== PC 18:1_18:0 ==

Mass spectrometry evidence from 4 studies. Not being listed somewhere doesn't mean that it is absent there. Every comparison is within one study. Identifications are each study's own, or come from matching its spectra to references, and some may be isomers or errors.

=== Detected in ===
• blood plasma (Homo sapiens) | 1 study
• U2OS cells (Homo sapiens) | 1 study
• mPDAC1 cells (Mus musculus) | 1 study
• pancreatic cancer cells (Mus musculus) | 1 study
• CD8+ T cells (Mus musculus) | 1 study